# Bacillus subtilis bdr Bacilliredoxin reductase Bdr

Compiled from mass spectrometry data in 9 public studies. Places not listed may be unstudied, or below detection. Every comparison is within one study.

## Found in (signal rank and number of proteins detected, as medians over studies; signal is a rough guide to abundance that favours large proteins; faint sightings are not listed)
spores and germinating cells | no. 370 of 1500 (1 study)
pellicle biofilm | no. 670 of 2500 (1 study)
cultured cells | no. 590 of 1700 (6 studies, 390 to 770)
spores | no. 520 of 1300 (1 study)

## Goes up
Bacillus subtilis PY79 wild-type cells; 3% ethanol (60 min) vs untreated: 1.8x (n=3)
Bacillus subtilis PY79 cells with stop codons in rsbRA and rsbS and deletion of other stressosome components; 3% ethanol (60 min) vs untreated, in rsbRA/rsbS stop-codon strain: 1.6x (n=3)